Title: Proteins co-purifying with FLAG-tagged CedA from formaldehyde-crosslinked Escherichia coli

CedA is a small Escherichia coli protein first named as a cell division activator and here proposed to act as a transcription factor that binds RNA polymerase carrying the housekeeping sigma factor σ70 (RpoD). Contrary to the earlier view of CedA as a DNA-binding protein, the study's structure shows it contacts the β subunit and σ70 of RNA polymerase without contacting DNA. Cells of strain MG1655 with a chromosomal 3×FLAG tag on CedA were grown to mid-log phase, crosslinked with formaldehyde and lysed, and CedA was captured on anti-FLAG beads. The control is the same capture from a strain with no FLAG-tagged protein.

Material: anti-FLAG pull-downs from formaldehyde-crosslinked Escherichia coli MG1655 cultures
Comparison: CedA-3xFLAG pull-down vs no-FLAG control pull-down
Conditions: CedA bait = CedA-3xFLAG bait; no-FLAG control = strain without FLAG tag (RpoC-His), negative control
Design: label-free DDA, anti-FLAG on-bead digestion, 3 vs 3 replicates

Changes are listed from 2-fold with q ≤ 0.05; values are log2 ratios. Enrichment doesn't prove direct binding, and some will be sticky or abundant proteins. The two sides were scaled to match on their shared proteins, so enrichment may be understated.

Of 1315 proteins tested, 7 were enriched.

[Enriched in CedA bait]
RNA polymerase sigma factor RpoD (rpoD) [P00579] | +3.9, 3/3 agree
Stringent starvation protein A (sspA) [P0ACA3] | +3.4, 3/3 agree
DNA-directed RNA polymerase subunit omega (rpoZ) [P0A800] | +2.4, 3/3 agree
DNA-directed RNA polymerase subunit alpha (rpoA) [P0A7Z4] | +2.1, 3/3 agree
DNA-directed RNA polymerase subunit beta' (rpoC) [P0A8T7] | +2.0, 3/3 agree
DNA-directed RNA polymerase subunit beta (rpoB) [P0A8V2] | +1.8, 3/3 agree

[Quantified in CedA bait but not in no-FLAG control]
Cell division activator CedA (cedA) [P0AE60] | 3/3 replicates

Besides CedA itself, the enriched proteins are σ70 (RpoD), the four RNA polymerase core subunits and SspA, the stringent starvation protein known to associate with RNA polymerase. RpoD is enriched more strongly than the core subunits, in line with CedA binding the σ70 holoenzyme rather than core enzyme alone.